Nrn1 Neuritin in Mus musculus

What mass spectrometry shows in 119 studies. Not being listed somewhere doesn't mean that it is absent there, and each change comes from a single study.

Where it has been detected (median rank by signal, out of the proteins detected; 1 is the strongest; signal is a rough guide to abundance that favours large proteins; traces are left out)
* frontal cortex | rank 330 of 4000 (2 studies, 280 to 390)
* cerebrospinal fluid | rank 310 of 1500 (4 studies, 220 to 350)
* prefrontal cortex | rank 1600 of 6200 (3 studies, 1200 to 2200)
* striatum | rank 1700 of 5700 (7 studies, 680 to 4200)
* cerebral cortex | rank 1800 of 6500 (10 studies, middle half 1400 to 2500)
* caudate putamen | rank 940 of 1500 (1 study)
* cortex | rank 1600 of 4200 (3 studies, 1200 to 3700)
* hippocampus | rank 1800 of 4700 (28 studies, middle half 1300 to 2300)
* hepatocytes | rank 2000 of 5300 (2 studies, 960 to 2900)
* motor cortex | rank 1300 of 2100 (1 study)
* brain | rank 2200 of 5800 (25 studies, middle half 1800 to 3400)
* cerebellum | rank 2500 of 6300 (2 studies, 900 to 4000)
* hypothalamus | rank 2900 of 6700 (4 studies, 2600 to 3800)
* pancreatic cancer cells | rank 3100 of 7100 (1 study)
* hippocampal neurons | rank 3300 of 8000 (1 study)
* liver | rank 3200 of 6200 (10 studies, middle half 2600 to 3600)
* corpus callosum | rank 3000 of 5100 (2 studies, 2200 to 3800)
* nucleus accumbens | rank 3600 of 5400 (1 study)
* CD8+ T cells | rank 4400 of 7900 (1 study)
* hepatoma cells | rank 4600 of 8600 (1 study)
* thalamus | rank 5000 of 8800 (1 study)
* tenocytes | rank 4300 of 6200 (1 study)
* dorsal root ganglion | rank 4900 of 7600 (2 studies, 3700 to 6200)
* cortical neurons | rank 5500 of 8600 (1 study)
* Th2 cells | rank 5000 of 7200 (1 study)
* embryonic fibroblasts | rank 5300 of 7700 (1 study)

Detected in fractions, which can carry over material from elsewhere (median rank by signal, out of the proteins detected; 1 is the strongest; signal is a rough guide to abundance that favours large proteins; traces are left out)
* brain, extracellular vesicles | rank 470 of 2500 (2 studies, 200 to 750)
* striatum, synaptic membranes | rank 580 of 2700 (2 studies, 300 to 860)
* frontal cortex, synaptosomes | rank 620 of 2800 (1 study)
* prefrontal cortex, synaptic membranes | rank 730 of 3100 (1 study)
* hippocampus, synaptic membranes | rank 830 of 2900 (1 study)
* inferior colliculus, synaptosome-enriched P2 fraction | rank 1400 of 4700 (1 study)
* hippocampus, synaptosomes | rank 1700 of 6600 (2 studies, 1200 to 2200)
* cerebral cortex, synaptosomes | rank 2100 of 8100 (1 study)

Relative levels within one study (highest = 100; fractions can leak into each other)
* cerebral cortex 100, hippocampus 94, cerebellum 40
* dorsal spinal cord 100, sciatic nerve 29, dorsal root ganglion 23
* frontal cortex 100, hippocampus 87, striatum 41, septum 41, down to tectum 28

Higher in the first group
* brain of C57BL/6J mice; 4 weeks vs 1 week of age: 4.4-fold (n=9)
* primary CD4+ T cells from mice transduced with an empty vector; CD3/CD28 activation for 24 h vs non-stimulated, empty vector: 1.7-fold (n=4)
* CD8+ T cells from wild-type mice; CD3/CD28 stimulation for 48 h vs not stimulated, Foxk1 knockout: quantified only in KO 48 h (n=4)
* 24 h urine collections from adult LRP2(fl/fl);apoE-Cre mice; proximal tubule megalin deletion vs Cre-negative control, before cardiac arrest and CPR: quantified only in Megalin-deficient before (n=2)

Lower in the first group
* cerebral cortex of 10-day-old mice; Pex2 knockout vs control: 1.6-fold (n=5)
* primary hepatocytes isolated from liver of adult male C57BL/6NTac mice and 2D-cultured vs liver of adult male C57BL/6NTac mice; 24 h 2D culture of primary hepatocytes vs whole liver: 4.1-fold (n=8)
* sciatic nerve of 4-week-old male mice; spared nerve injury vs sham surgery, 14 days after: 1.7-fold (n=6)

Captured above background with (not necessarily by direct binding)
* biotinylated proteins captured from hippocampal CA1 of mice; PSD95-TurboID in stratum oriens vs control TurboID: 3.2-fold (n=4)

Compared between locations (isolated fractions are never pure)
* Mus musculus synaptic membranes; cerebellum vs hippocampus, males: 3.9-fold lower (n=4)
* Mus musculus; cerebellum vs frontal cortex: 3.4-fold lower (n=8)
* Mus musculus; dorsal spinal cord vs dorsal root ganglia: 4.3-fold higher (n=6)